Guanine deaminase (PA1521), Pseudomonas aeruginosa

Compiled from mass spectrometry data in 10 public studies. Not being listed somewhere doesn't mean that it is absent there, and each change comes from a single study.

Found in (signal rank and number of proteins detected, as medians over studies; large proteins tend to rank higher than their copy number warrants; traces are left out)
- cultured cells [#1100 of 3100 (8 studies, middle half 930 to 1400)]
- cultured cells (Pseudomonas aeruginosa with Pseudomonas phage phiKZ) [#1700 of 3000 (2 studies, 1500 to 1800)]
- cultured cells (Pseudomonas aeruginosa with Pseudomonas phage WCHPA-P1) [#2000 of 3400 (1 study)]

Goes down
- hydrogen peroxide (2 h) vs untreated 2 h control — Pseudomonas aeruginosa clinical isolate LESB58 grown in cation-adjusted Mueller-Hinton broth — 1.6x (n=4)